# Triticum aestivum LOC123045995 Glutaredoxin domain-containing protein

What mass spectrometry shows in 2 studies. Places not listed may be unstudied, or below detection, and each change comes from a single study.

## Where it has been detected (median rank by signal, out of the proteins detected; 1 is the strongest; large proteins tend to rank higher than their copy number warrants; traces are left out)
- wheat flour  no. 120 of 1900 (1 study)
- sourdough bread (microbial community with Triticum aestivum)  no. 180 of 1800 (1 study)
- root  no. 1000 of 6100 (1 study)
- sourdough (microbial community with Triticum aestivum)  no. 1500 of 2500 (1 study)